PLEOSDRAFT_1052049 (Aspartate aminotransferase), Pleurotus ostreatus [A0A067P1S4]

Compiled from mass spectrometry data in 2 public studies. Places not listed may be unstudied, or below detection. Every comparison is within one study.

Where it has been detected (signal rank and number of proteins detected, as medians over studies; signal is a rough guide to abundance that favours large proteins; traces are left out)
- cultured cells [#310 of 3500 (2 studies, 250 to 380)]

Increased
- Pleurotus ostreatus mycelium grown in submerged culture | xylose only vs glucose only as carbon source | 1.5x (n=2)
- Pleurotus ostreatus mycelium grown in submerged culture | 70% glucose/30% xylose vs glucose only as carbon source | 1.5x (n=2)
- Pleurotus ostreatus mycelium grown in submerged culture | 30% glucose/70% xylose vs glucose only as carbon source | 1.6x (n=2)